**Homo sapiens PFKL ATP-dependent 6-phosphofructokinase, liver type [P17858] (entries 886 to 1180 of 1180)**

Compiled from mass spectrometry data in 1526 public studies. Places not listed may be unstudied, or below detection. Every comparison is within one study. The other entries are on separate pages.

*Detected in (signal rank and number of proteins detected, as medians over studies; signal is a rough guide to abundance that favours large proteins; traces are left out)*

- RH36 cells [#2900 of 4300 (1 study)]
- OV231 cells [#4500 of 7200 (1 study)]

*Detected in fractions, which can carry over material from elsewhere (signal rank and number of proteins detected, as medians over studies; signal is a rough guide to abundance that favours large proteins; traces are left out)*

- angular gyrus, Sarkosyl-soluble fraction [#100 of 4000 (1 study)]
- fetal cortex cerebroids, insoluble extracellular matrix fraction [#110 of 2500 (1 study)]
- KOPN-8 cells, cell surface [#130 of 2100 (1 study)]
- MDS-L cells, nucleus [#140 of 2400 (1 study)]
- breast adipose tissue, extracellular vesicles [#140 of 2300 (1 study)]
- angular gyrus, sarkosyl-insoluble fraction [#260 of 7500 (1 study)]
- BEL-1 cells, cell surface [#140 of 2300 (1 study)]
- SiHa cells, cytoplasm [#140 of 2200 (1 study)]
- spinal cord, synaptoneurosomes [#240 of 5500 (1 study)]
- RT4 cells, amyloid fraction [#120 of 1300 (1 study)]
- cerebral cortex, insoluble fraction [#110 of 1200 (1 study)]
- HT-1197 cells, amyloid fraction [#130 of 1500 (1 study)]
- retinal pigment epithelium, mitochondria-enriched fraction [#220 of 4100 (1 study)]
- TOM-1 cells, cell surface [#170 of 2300 (1 study)]
- BV-173 cells, cell surface [#170 of 2500 (1 study)]
- fibroblasts, cytosol (Homo sapiens with Murine respirovirus) [#280 of 5900 (1 study)]
- fibroblasts, cytosol [#300 of 6100 (1 study)]
- liver, microsomes [#250 of 3800 (1 study)]
- MOLM-14 cells, extracellular vesicles [#220 of 2800 (1 study)]
- EBV B lymphoblastoid cells, cell surface [#240 of 2700 (1 study)]
- brain microvessels, microvessels [#200 of 1600 (1 study)]
- RPMI 8226 cells, cell surface [#270 of 2900 (2 studies, 230 to 310)]
- hippocampus, extracellular matrix [#110 of 500 (1 study)]
- iPSC-derived motor neurons, synaptosomes [#290 of 3300 (1 study)]
- red blood cells, membranes [#170 of 1100 (1 study)]
- parietal cortex, extracellular matrix [#130 of 590 (1 study)]
- virions (Human betaherpesvirus 5 with Homo sapiens) [#280 of 2800 (1 study)]
- frontal cortex, sarkosyl-insoluble fraction [#240 of 2100 (1 study)]
- cerebellum, extracellular matrix [#100 of 390 (1 study)]
- brain white matter, myelin [#360 of 4600 (1 study)]
- ARH-77 cells, cell surface [#270 of 2500 (1 study)]
- kidney tubulointerstitium, extracellular matrix-enriched fraction [#210 of 1500 (1 study)]
- cerebral cortex, synaptoneurosomes [#400 of 5400 (1 study)]
- IMR-90 cells, insoluble fraction [#470 of 7300 (1 study)]
- cerebral cortex, sarkosyl-insoluble fraction [#240 of 1800 (1 study)]
- spinal cord, insoluble fraction [#150 of 690 (1 study)]
- lens, urea-insoluble fraction [#120 of 400 (1 study)]
- REH cells, cell surface [#280 of 2300 (1 study)]
- skin, cellular extract [#230 of 1500 (1 study)]
- primary NK cells, extracellular vesicles [#250 of 1700 (1 study)]
- RS4;11 cells, cell surface [#310 of 2600 (1 study)]
- AMO-1 cells, cell surface [#330 of 3000 (2 studies, 250 to 420)]
- HEK293T cells, gel filtration complex fractions [#250 of 1500 (1 study)]
- SUP-B15 cells, cell surface [#320 of 2300 (1 study)]
- MM.1S cells, cell surface [#350 of 2900 (1 study)]
- middle frontal gyrus, membranes [#270 of 1700 (1 study)]
- MDA-MB-231 cells, exosomes [#150 of 530 (1 study)]
- gastric mucus, mucus [#210 of 970 (1 study)]
- apoptotic bodies, extracellular vesicles [#330 of 2200 (1 study)]
- naive pluripotent stem cells, chromatin [#530 of 5600 (1 study)]
- engineered vascular tissue, ECM-enriched extract (guanidine) [#640 of 7800 (1 study)]
- vascular smooth muscle cells, extracellular vesicles [#470 of 3900 (1 study)]
- brain, sarkosyl-insoluble fraction [#380 of 2500 (1 study)]
- SEM cells, cell surface [#380 of 2400 (1 study)]
- iPSC-derived cortical neurons, insoluble fraction [#440 of 3200 (1 study)]
- cerebral cortex, microvessels [#600 of 6100 (1 study)]
- DiFi cells, extracellular nanoparticles [#280 of 1300 (1 study)]
- fetal cortex cerebroids, cellular CHAPS-soluble fraction [#420 of 2700 (1 study)]
- plasma cells, cell surface [#490 of 3500 (1 study)]
- bronchoalveolar lavage fluid, depleted of abundant proteins [#350 of 1700 (1 study)]
- trophectoderm stem cells, extracellular vesicles [#410 of 2300 (1 study)]
- LAPC-4 cells, extracellular vesicles [#640 of 5600 (1 study)]
- U937 cells, culture medium [#400 of 2100 (1 study)]
- Jurkat cells, extracellular vesicles [#500 of 3100 (2 studies, 380 to 620)]
- HEK293F cells, cytosol [#480 of 2900 (1 study)]
- bronchial epithelial cells, mucus [#570 of 4000 (1 study)]
- retina, extracellular vesicles [#330 of 1300 (1 study)]
- MCF-7 cells, extracellular vesicles [#450 of 2400 (2 studies, 330 to 570)]
- trophectoderm stem cells, nanovesicles [#420 of 2100 (1 study)]
- white matter, extracellular vesicles [#540 of 3500 (1 study)]
- engineered vascular tissue, soluble extract [#840 of 8100 (1 study)]
- seminal plasma, extracellular vesicles [#460 of 2200 (1 study)]
- MDA-MB-231 cells, sheddome supernatant [#440 of 2100 (1 study)]
- fetal cortex cerebroids, soluble ECM fraction [#520 of 2800 (1 study)]
- retina, lysis buffer extract [#670 of 4400 (1 study)]
- PC-3 cells, extracellular vesicles [#610 of 3600 (1 study)]
- HEK293F cells, cytoplasm [#770 of 5700 (1 study)]
- kidney organoids, extracellular matrix [#610 of 3500 (1 study)]
- aorta, anion exchange late peak [#420 of 1700 (1 study)]
- metastatic melanoma tissue, extracellular vesicles [#810 of 6000 (1 study)]
- SHEP21N cells, membranes [#590 of 3200 (1 study)]
- L363 cells, cell surface [#570 of 3000 (1 study)]
- neutrophils, cytosol [#410 of 1500 (1 study)]
- appendix, lysosome-enriched fraction [#490 of 2100 (1 study)]
- HEK293T cells, extracellular vesicles [#500 of 2100 (2 studies, 490 to 500)]
- nasal epithelial cells, mucus [#680 of 4000 (1 study)]
- brain microvascular endothelial cells, extracellular vesicles [#610 of 2900 (1 study)]
- MEG-01 cells, secretome [#550 of 2300 (1 study)]
- LNCaP cells, extracellular vesicles [#700 of 3800 (1 study)]
- retina, RIPA buffer extract [#770 of 4600 (1 study)]
- MDA-MB-231 cells, extracellular vesicles [#520 of 2100 (2 studies, 500 to 540)]
- PLB-985 cells, extracellular vesicles [#450 of 1500 (1 study)]
- MIA PaCa-2 cells, membranes [#560 of 2300 (1 study)]
- aorta, whole extract [#530 of 2000 (1 study)]
- foreskin fibroblasts, cytoplasm [#920 of 5900 (1 study)]
- HEK293 cells, cytosol [#710 of 3500 (1 study)]
- KE-37 cells, centrosomes [#670 of 3000 (1 study)]
- C91/PL cells, virions (Homo sapiens with Human T-lymphotropic virus 1) [#560 of 2100 (1 study)]
- pancreatic cancer cell lines, culture medium [#520 of 1800 (1 study)]
- HCT116 cells, cytoplasm [#680 of 3000 (2 studies, 640 to 710)]
- breast fibroblasts, extracellular vesicles [#540 of 1900 (1 study)]
- MDA-MB-231 cells, cytosol [#810 of 4200 (1 study)]
- HBEC34-KT cells, culture medium [#910 of 5000 (1 study)]
- 16HBE14o- cells, microvesicles [#800 of 3800 (1 study)]
- MCF10A cells, extracellular vesicles [#590 of 2100 (1 study)]
- pancreatic cancer cell lines, cell surface [#780 of 3600 (1 study)]
- AC16 cells, extracellular vesicles [#600 of 2000 (1 study)]
- blood plasma, depleted of abundant proteins [#630 of 2200 (3 studies, 480 to 700)]
- Huh7 cells, cytoplasm [#1000 of 5700 (1 study)]
- BLaER1 cells, chromatin [#960 of 4800 (1 study)]
- liver, low-speed pellet [#890 of 3600 (1 study)]
- HEK293 cells, polysome fractions 9-10 [#800 of 2900 (1 study)]
- SU-DHL-5 cells, chromatin [#870 of 3400 (1 study)]
- HEK293 cells, soluble fraction [#1000 of 4300 (1 study)]
- neuroblastoma xenograft, plasma membrane [#1000 of 4400 (1 study)]
- ascites, extracellular vesicles [#850 of 2900 (1 study)]
- K562 cells, NP-40-soluble fraction [#1200 of 5400 (1 study)]
- kidney organoids, cellular fraction [#1000 of 4100 (1 study)]
- virions (Zaire ebolavirus with Homo sapiens) [#930 of 3300 (1 study)]
- NGP cells, plasma membrane [#1200 of 5500 (1 study)]
- iPSC-derived astrocytes, extracellular vesicles [#1000 of 3600 (1 study)]
- iPSC-derived astrocytes, extracellular vesicles (Homo sapiens with JC polyomavirus) [#1000 of 3600 (1 study)]
- 16HBE14o- cells, microvesicles (Homo sapiens with Mycobacteroides abscessus) [#1200 of 4500 (1 study)]
- HEK293T cells, microsomes [#1500 of 6400 (1 study)]
- NBL-S cells, plasma membrane [#1400 of 4800 (1 study)]
- fibroblasts, organelles (Homo sapiens with Murine respirovirus) [#1600 of 6700 (1 study)]
- fibroblasts, organelles [#1700 of 6700 (1 study)]
- IMR-90 cells, soluble fraction [#2100 of 7100 (1 study)]

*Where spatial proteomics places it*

- cytosol [U2OS cells, HFFF2 cells, HEK293 cells, THP-1 cells, iPSC-CMs, A549 cells]
- dense cytosol [MRC-5 cells, fibroblasts]

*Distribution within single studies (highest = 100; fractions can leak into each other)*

- kidney cancer cell lines 100, thyroid cancer cells 93, haematopoietic and lymphoid cancer cell lines 90, breast cancer cell lines 76, down to autonomic ganglia cancer cell lines 33
- MCF7 cells 100, LCC2 cells 72, HCC70 cells 68, HCC1187 cells 67, down to BT-549 cells 37
- MCF7 cells 100, HCC1143 cells 81, BT-20 cells 69, MDA-MB-157 cells 63, down to CAL-51 cells 46
- foreskin fibroblasts 100, embryoid bodies 57, induced pluripotent stem cells 50
- induced pluripotent stem cells 100, HT-29 cells 86, RKO cells 49
- KOPN-8 cells cell surface 100, TOM-1 cells cell surface 91, BEL-1 cells cell surface 89, BV-173 cells cell surface 77, down to SEM cells cell surface 36
- SET-2 cells 100, UT-7 cells 86, ME-1 cells 80, HL-60 cells 67, down to PL-21 cells 24
- MHH-CALL-2 cells 100, 380 cells 67, MHH-CALL-4 cells 65, HAL-01 cells 60, down to A3 cells 19
- COR-L24 cells 100, TT cells 46, KYSE-270 cells 28, SU.86.86 cells 13
- HuH-6 cells 100, SNU-387 cells 95, HLF cells 89, PLC/PRF/5 cells 88, down to Hep3B cells 31
- MCF7 cells 100, NCI-H2030 cells 66, K562 cells 38, NCI-H1975 cells 34, down to BLM cells 16
- MM.1S cells extracellular vesicles 100, U266 cells extracellular vesicles 46, H929 cells extracellular vesicles 19
- AsPC-1 cells 100, SW1990 cells 97, MIA PaCa-2 cells 93, Panc 10.05 cells 61, down to PANC-1 cells 40
- Huh-6 cells 100, SNU-387 cells 94, HLF cells 88, PLC/PRF/5 cells 88, down to Hep3B cells 31
- KURAMOCHI cells 100, SK-OV-3 cells 72, NIH:OVCAR-3 cells 55, A2780 cells 31, down to JHOC-5 cells 18
- reticulocytes 100, red blood cells 74, bone marrow reticulocytes 48
- fractions of neural stem cells: cytosol 100, whole 86, nucleus 23
- MOLM-16 cells 100, NOMO-1 cells 73, K562 cells 38
- MDA-MB-231 cells 100, MCF10A cells 55, BT-549 cells 43
- fractions of MDA-MB-231 cells: small extracellular vesicles 100, blebbisomes 53, motile vesicles 51, large extracellular vesicles 27

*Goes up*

- 3D intestinal tissue model of human colon | Entamoeba histolytica infection vs uninfected | 5.1-fold (n=3)
- human Calu-3 cells | SARS-CoV-2 infection (24 h) vs mock | 1.6-fold (n=3)
- human cerebral organoids derived from stem cells | day 25 vs day 0 of differentiation | 1.4-fold (n=4)
- human cerebral organoids derived from stem cells | day 43 vs day 0 of differentiation | 1.5-fold (n=4)
- human cerebral organoids derived from stem cells | day 70 vs day 0 of differentiation | 1.5-fold (n=4)
- human cerebral organoids derived from stem cells | day 120 vs day 0 of differentiation | 1.7-fold (n=4)
- 10-week cortical organoids differentiated from human induced pluripotent stem cells vs human induced pluripotent stem cells (UCLiOO017-A-1 line) | cortical organoids (IDMA medium) vs undifferentiated iPSCs | 2-fold (n=3)
- 10-week cortical organoids differentiated from human induced pluripotent stem cells vs human induced pluripotent stem cells (UCLiOO017-A-1 line) | cortical organoids (BrainPhys medium) vs undifferentiated iPSCs | 2.1-fold (n=3)
- cultured human cells (FamC set) | Torin vs DMSO | 1.3-fold (n=4)
- embryoid bodies differentiated from human H9 embryonic stem cells vs human H9 embryonic stem cells | embryoid body differentiation vs undifferentiated stem cells | 1.3-fold (n=3)
- embryoid bodies differentiated from human HS980 embryonic stem cells vs human HS980 embryonic stem cells | embryoid body differentiation vs undifferentiated stem cells | 1.6-fold (n=3)
- esophageal biopsies from humans | Barrett's esophagus vs normal esophagus | 3-fold (n=5)
- human HCC827 lung adenocarcinoma cells | gefitinib-resistant HCC827/GR vs parental HCC827 | 2.1-fold (n=3)
- human HEK293 cells | MRPS27 knockout vs wild type | 1.7-fold (n=4)
- human HEK293 cells | Tim8b knockout vs wild type, both untreated | 1.6-fold (n=3)
- human HEK293T cells | cysteine-free medium vs complete medium (24 h) | 1.6-fold (n=4)
- human HEK293T cells | MG132 vs DMSO in cysteine-free medium | 2-fold (n=4)
- human HEK293T cells | MLN4924 vs DMSO in cysteine-free medium | 1.6-fold (n=4)
- human induced pluripotent stem cells undergoing hepatogenic differentiation | day 12 of HC3X differentiation vs day 0 undifferentiated | 2.3-fold (n=4)
- human induced pluripotent stem cells undergoing hepatogenic differentiation | day 20 of HC3X differentiation vs day 0 undifferentiated | 2.2-fold (n=4)
- human HT-1080 cells | PSTK knockout vs wild type | 1.7-fold (n=5)
- human HT-1080 cells | PSTK knockout vs wild type, both treated with BSO | 1.6-fold (n=5)
- human hTERT RPE-1 retinal pigment epithelial cells | ionizing radiation-induced senescence vs proliferating cells | 2-fold (n=4)
- induced hepatocytes differentiated from human iPSCs in culture vs human induced pluripotent stem cells | induced hepatocytes vs iPSCs, both control | 2.3-fold (n=5)
- human hiPSC-derived Ngn2-induced neurons vs human hiPSCs | Ngn2-induced neurons (18 days) vs hiPSCs | 2.1-fold (n=2)
- human iPSC-derived NGN2-induced glial-free excitatory neurons (igNeurons) differentiated from iPSCs | day 40 neurons vs undifferentiated iPSCs | 1.9-fold (n=3)
- human iPSC-derived cells carrying doxycycline-inducible NGN2, cultured feeder-free | day 14 of neuronal induction vs undifferentiated iPSCs | 2.1-fold (n=3)
- small extracellular vesicles from the supernatant of human iPSC-derived astrocytes | TNFα and IL-1β stimulation (14 days) vs unstimulated | 1.8-fold (n=5)
- human induced pluripotent stem cells differentiated into keratinocytes in culture | day 17 of differentiation vs day 0 | 2.5-fold (n=5)
- human KOLF2.1J iPSCs differentiated into neurons in culture | day 21 of neuronal differentiation vs undifferentiated iPSCs | 1.8-fold (n=5)
- human KOLF2.1J iPSCs differentiated into neurons in culture | day 28 of neuronal differentiation vs undifferentiated iPSCs | 2.1-fold (n=5)
- human Ff-I01 iPSCs differentiated into hepatocyte-like cells in 2D culture | day 4 of differentiation vs day 0 iPSCs | 1.4-fold (n=2)
- lysosomes isolated by Lyso-IP from human K562 CRISPRi cells (total lysosomal extract) | ATP6V1E1 knockdown vs non-targeting control | 1.7-fold (n=3)
- immortalized human KM155C25 skeletal muscle satellite cells | differentiation day 4 (96 h) vs proliferating myoblasts (day -1) | 1.5-fold (n=3)
- human LUHMES cells differentiated towards neurons in culture | day 15 of differentiation vs day 0, wild type | 1.9-fold (n=3)
- membrane proteins from human lung adenocarcinoma cell lines | CL1-5 cell line vs CL1-0 cell line | 2.6-fold (n=3)
- airway cells laser-microdissected from human lung tissue sections | fibrotic honeycomb airways vs non-fibrotic control airways | 1.7-fold (n=6)
- human MDA-MB-231 breast cancer cells | palbociclib (7 days) vs DMSO, in serum-containing medium | 1.7-fold (n=2)
- human MDA-MB-231 breast cancer cells | palbociclib (7 days) vs DMSO, serum-free medium for the last 24 h | 1.8-fold (n=3)
- human MDA-MB-231 breast cancer cells | Melbourne Medium vs conventional DMEM, both in 2D culture | 1.7-fold (n=4)
- human MDA-MB-231 breast cancer cells vs human MCF-10A breast epithelial cells | MDA-MB-231 triple-negative breast cancer cells vs non-tumorigenic MCF-10A cells | 1.7-fold (n=9)
- 3D neural stem cell spheroids derived from human SBAD2 iPSCs by neural induction vs human SBAD2 induced pluripotent stem cells | day 21 neural stem cells vs day 0 iPSCs | 2.7-fold (n=5)
- hSYN1::dTomato-positive cells FACS-sorted from telencephalic organoids grown from human H9 dual reporter stem cells | day 120 vs day 40 in hSYN1::dTomato+ neurons | 1.4-fold (n=3)
- pancreatic cells differentiated in vitro from human embryonic stem cell line HUES8 | day 59 duct-like organoids vs day 13 pancreatic progenitors | 1.5-fold (n=3)
- human PC3 prostate cancer cells vs human RWPE-1 benign prostate epithelial cells | PC3 prostate cancer cells vs benign RWPE-1 cells, both in MEM | 2.8-fold (n=3)
- human RC-K8 lymphoma cell clones | ZNF217 knockout vs wild type | 1.5-fold (n=4)
- human RD embryonal rhabdomyosarcoma cells | STAU1 knockdown vs control | 2.6-fold (n=3)
- human ReNcell neural stem cells differentiated into neurons | day 8 vs day 0 of neuronal induction, 2D culture | 1.5-fold (n=2)
- human ReNcell neural stem cells differentiated into neurons | day 18 vs day 0 of neuronal induction, 2D culture | 1.8-fold (n=2)
- human ReNcell neural stem cells differentiated into neurons | day 3 vs day 0 of neuronal induction, 3D culture | 1.4-fold (n=2)
- human ReNcell neural stem cells differentiated into neurons | day 8 vs day 0 of neuronal induction, 3D culture | 1.6-fold (n=2)
- human ReNcell neural stem cells differentiated into neurons | day 18 vs day 0 of neuronal induction, 3D culture | 1.8-fold (n=2)
- human RPE1 cells arrested in G1 with palbociclib | palbociclib 6 days vs 2 days | 1.3-fold (n=3)
- human SH-SY5Y neuroblastoma cells | FT671 vs DMSO, undifferentiated | 1.6-fold (n=3)
- human SH-SY5Y neuroblastoma cells | retinoic acid then retinoic acid plus TPA in 10% FBS for 6 days vs undifferentiated | 1.5-fold (n=3)
- human SK-HEP-1 hepatocellular carcinoma cells | 3D culture vs 2D culture | 1.7-fold (n=4)
- tissue-engineered human veins | reconditioning with whole blood vs decellularized | 1.5-fold (n=15)

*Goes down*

- aortic valve tissue from human patients | severe calcific aortic stenosis vs non-stenotic controls | 1.8-fold (n=9)
- ascending colon biopsies from pediatric patients | ulcerative colitis affected area vs control | 1.6-fold (n=30)
- human ASC/TERT1 adipose-derived mesenchymal stem cells carrying a control shRNA vector | osteogenic induction for 14 days vs growth medium (day 0), control shRNA cells | 1.5-fold (n=3)
- primary human brain astrocytes cultured from healthy cortical tissue | HIV-1 and SARS-CoV-2 co-infection vs mock | 1.3-fold (n=3)
- primary B cells isolated from human peripheral blood and cultured | EBV infection (2 days) vs uninfected | 1.4-fold (n=3)
- primary B cells isolated from human peripheral blood and cultured | EBV infection (4 days) vs uninfected | 1.9-fold (n=3)
- primary B cells isolated from human peripheral blood and cultured | EBV infection (7 days) vs uninfected | 1.7-fold (n=3)
- primary B cells isolated from human peripheral blood and cultured | EBV infection (14 days) vs uninfected | 1.5-fold (n=3)
- primary B cells isolated from human peripheral blood and cultured | EBV infection (28 days) vs uninfected | 1.5-fold (n=3)
- sorted CD14++CD16- classical blood monocytes of adults | ARDS vs healthy control | 2-fold (n=4)
- human bone marrow-derived mesenchymal stromal cells expanded in culture | adipogenic differentiation (14 days) vs undifferentiated | 2.2-fold (n=5)
- human bone marrow reticulocytes vs human circulating reticulocytes isolated from peripheral blood | bone marrow (immature) reticulocytes vs circulating reticulocytes | 2.1-fold (n=4)
- brain tissue from human donors | c9+FTLD-TDP vs healthy control | 1.6-fold (n=10)
- primary chronic lymphocytic leukemia B cells from peripheral blood of patients, cultured ex vivo | 96 h after BCR stimulation vs before stimulation | 1.9-fold (n=6)
- frontal cortex tissue homogenates from human donors | cerebral amyloid angiopathy vs non-demented controls (Braak 0-3) | 1.6-fold (n=5)
- human HCT116 colorectal cancer cells | BRG1 knockout after 8 months vs early time point | 1.4-fold (n=2)
- human FreeStyle 293-F (HEK293) suspension cells | AAV5 triple transfection (72 h) vs mock transfection | 1.7-fold (n=3)
- human HEK293T cells | chronic heat stress 39 °C for 1 day vs 37 °C, wild type | 1.7-fold (n=3)
- human HepG2 cells | simvastatin (25 µM, 48 h) vs vehicle control | quantified only in control (n=3, technical repeats)
- human HFFF-TERT fibroblasts | MG132 (from 2 h after infection) vs no MG132, in vaccinia virus infection at 12 h | 1.4-fold (n=3)
- human HMC3 microglial cells | narciclasine (24 h) vs DMSO | 1.5-fold (n=3)
- human HMC3 microglial cells | Torin2 (24 h) vs DMSO | 1.6-fold (n=3)
- secreted proteins in serum-free conditioned medium of human HS-5 bone marrow stromal cells | LYN knockout vs wild type | quantified only in LYN WT (n=3)
- human induced pluripotent stem cells 201B7 vs human dermal fibroblasts HDF1388 in culture | iPSC 201B7 vs parental dermal fibroblasts | 1.9-fold (n=3)
- human Ff-I01 iPSCs differentiated into hepatocyte-like cells in 2D culture | day 17 of differentiation vs day 0 iPSCs | 1.9-fold (n=2)
- human K029A melanoma cells | chronic BRAF-inhibitor resistant vs parental, both DMSO-treated | 1.7-fold (n=3)
- adjacent non-tumour kidney tissue from patients with chromophobe renal cell carcinoma | chromophobe renal cell carcinoma tumour vs adjacent healthy kidney tissue | 2.6-fold (n=10)
- liver tissue from patients with hepatocellular carcinoma | hepatocellular carcinoma tumor vs adjacent non-tumor tissue | 1.9-fold (n=124)
- mitochondria isolated from COX4I1-knockout human MOLM-13 leukemia cells | wild-type COX4I1 cDNA vs empty vector | 1.3-fold (n=3)
- monocyte-derived myeloid cells from healthy human blood donors | CAF-induced MDSC vs immature dendritic cells | 1.8-fold (n=3)
- human induced pluripotent stem cell-derived retinal pigment epithelium monolayers | 48 h after enzymatic dissociation vs undissociated monolayer | 1.5-fold (n=3)
- human SH-SY5Y neuroblastoma cells | differentiated vs undifferentiated, wild type | 1.6-fold (n=3)
- human SW620 colorectal cancer cells | oxaliplatin vs untreated, both with scramble siRNA | 8.3-fold (n=3)
- in vitro stimulated primary human T cells | chronic vs acute stimulation at day 8 | 1.8-fold (n=3)
- human TIG-3 diploid fibroblasts | c-Myc overexpression vs immortalized TS cells | 1.9-fold (n=4)
- tumour interstitial fluid from human skin tumour biopsies | squamous cell carcinoma vs basal cell carcinoma | 1.8-fold (n=7)
- extracellular vesicles from human U266 multiple myeloma cells vs extracellular vesicles from human MM.1s multiple myeloma cells | U266 EVs vs MM.1s EVs | 2.1-fold (n=3)
- human UM-Chor1 chordoma cells expressing Cas9 | TBXT-inhibiting DARPin D4 vs control DARPin E3_5, both with non-targeting sgRNA | 1.7-fold (n=3)

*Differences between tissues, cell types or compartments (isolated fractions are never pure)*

- extracellular vesicles isolated by density gradient from postmortem brain tissue of individuals with Alzheimer's disease | density fraction 4 (endo-lysosomal-enriched EVs) vs fraction 1 (plasma membrane-enriched EVs) | 2.3-fold higher (n=8)
- extracellular vesicles isolated by density gradient from postmortem brain tissue of individuals with Alzheimer's disease | density fraction 8 vs fraction 1 | 3.5-fold higher (n=5)
- Homo sapiens culture medium | CAF secretome vs colorectal cancer cell secretome | 1.3-fold higher (n=9)
- Homo sapiens CD4+ T cells | nucleus vs cytosol, resting cells | 3.7-fold lower (n=3)
- Homo sapiens CD4+ T cells | membrane/organelle fraction vs cytosol, resting cells | 3.5-fold lower (n=3)
- cortical brain tissue of healthy adult humans | isolated cerebral vessels vs bulk cortical tissue | 2.5-fold lower (n=4)
- Homo sapiens cultured cells | nucleus vs cytoplasm in mock-infected cells | 14-fold lower (n=4)
- conditioned medium of human DiFi colorectal cancer cells | exomeres vs extracellular vesicle pellet, 2D culture | 2.1-fold lower (n=3)
- conditioned medium of human DiFi colorectal cancer cells | supermeres vs extracellular vesicle pellet, 2D culture | 43-fold lower (n=3)
- conditioned medium of human DiFi colorectal cancer cells | supermeres vs extracellular vesicle pellet, 3D culture | 25-fold lower (n=3)
- Homo sapiens | embryonic stem cells vs foreskin fibroblasts | 1.6-fold lower (n=3)
- Homo sapiens | fibroblasts vs iPSCs | 2-fold higher (n=3)
- Homo sapiens | foreskin fibroblasts vs H9 embryonic stem cells | 1.3-fold higher (n=3)
- Homo sapiens | foreskin fibroblasts vs HS980 embryonic stem cells | 1.4-fold higher (n=3)
- Homo sapiens foreskin fibroblasts | nuclear vs cytoplasmic fraction, mock-infected | 8.7-fold lower (n=3)
- Homo sapiens HEK293F cells | nuclear fraction vs cytoplasmic fraction | 17-fold lower (n=4)
- Homo sapiens | HUVECs vs iPSCs | 2.7-fold higher (n=3)
- Homo sapiens | hiPS cells vs HEK293 cells, both carrying inducible KRAB-dCas9 | 1.7-fold lower (n=3)
- Homo sapiens | KURAMOCHI vs OVSAHO cells | 3.3-fold higher (n=6)
- Homo sapiens | KURAMOCHI vs NIHOVCAR3 cells | 1.8-fold higher (n=6)
- Homo sapiens | KURAMOCHI vs CAOV3 cells | 4.3-fold higher (n=6)
- Homo sapiens | MCF-7 vs HEK293 cells | 2.2-fold higher (n=3)
- extracellular vesicles from human MDA-MB-231 breast cancer cells | MoVes vs small EVs | 1.9-fold lower (n=3)
- human neural stem cells | nucleus vs whole cell input | 3.6-fold lower (n=4)
- human neural stem cells | nucleus vs cytosol | 4.4-fold lower (n=4)
- Homo sapiens | ductal organoids vs exocrine tissue | 2.6-fold higher (n=2)
- Homo sapiens | PC3 vs 22RV1 cells, both vehicle controls in full medium | 2-fold higher (n=2)
- Homo sapiens | RKO cells vs iPSCs | 2-fold lower (n=3)
- Homo sapiens skeletal muscle | type II vs type I fibers, before training | 1.8-fold higher (n=12)
- Homo sapiens skeletal muscle | type II vs type I fibers, before training | 1.5-fold higher (n=12)
- Homo sapiens | subacromial bursa vs supraspinatus tendon | 1.7-fold lower (n=7)
- human SW480 colorectal cancer cells | small membrane-bound remnants vs cell lysate | 3.9-fold higher (n=3)
- human SW620 colorectal cancer cells | large extracellular vesicles vs cell lysate | 1.8-fold higher (n=3)
- human SW620 colorectal cancer cells | small membrane-bound remnants vs cell lysate | 3.2-fold higher (n=3)
- Homo sapiens trophectoderm stem cells | extracellular vesicles vs whole cell lysate | 2-fold higher (n=6)

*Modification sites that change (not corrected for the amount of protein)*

- K16 GlyGly(K) remnant of ubiquitin and ISG15 conjugation (P17858): lipid droplets isolated from oleic acid-treated, Mycobacterium tuberculosis-infected human THP-1 macrophages | ISG15 knockdown vs control | quantified only in Control (n=3)
- K8 GlyGly(K) remnant of ubiquitin and ISG15 conjugation (P17858): lipid droplets isolated from oleic acid-treated, Mycobacterium tuberculosis-infected human THP-1 macrophages | ISG15 knockdown vs control | 2.4-fold lower (n=3)
- S775 phosphorylation (P17858): human primary CD8+ T cells | prostaglandin E2 vs untreated | 4-fold higher (n=5)
- S775 phosphorylation (P17858): mononuclear cells from acute myeloid leukemia patient blood, snap-frozen | overnight delay vs direct processing, both snap-frozen | 4.2-fold higher (n=2)
- S775 phosphorylation (P17858): human MCF7 breast cancer cells | palbociclib-resistant vs palbociclib-sensitive, both LTED in oestrogen-deprived medium | 4-fold higher (n=3)
- S775 phosphorylation (P17858): human retinal pigment epithelial cells | USP7 inhibitor (2 h) vs untreated | 1.5-fold higher (n=3)
- S775 phosphorylation (P17858): human retinal pigment epithelial cells | okadaic acid vs untreated | 1.7-fold higher (n=3)
- S775 phosphorylation (P17858): human RPE1 epithelial cells | DYRK1B-SFB overexpression (doxycycline, 36 h) vs DYRK1B control line | 2.4-fold higher (n=2)
- S775 phosphorylation (P17858): differentiated human SGBS adipocytes at day 12 vs human SGBS preadipocytes | differentiated adipocytes (solvent) vs preadipocytes | 2.8-fold higher (n=4)
- S775 phosphorylation (P17858): human SW-480 colorectal adenocarcinoma cells | LB-100 (4 µM, 12 h) vs untreated | 2.4-fold higher (n=4)
- S775 phosphorylation (P17858): CMAS knockout THP-1 macrophages stimulated with LPS | lipid-tethered Siglec-9 glycopolypeptide vs vehicle, both with LPS for 5 min | 1.5-fold higher (n=3)
- T773 phosphorylation (P17858): human retinal pigment epithelial cells | USP7 inhibitor (2 h) vs untreated | 1.3-fold higher (n=3)
- T773 phosphorylation (P17858): human retinal pigment epithelial cells | okadaic acid vs untreated | 1.7-fold higher (n=3)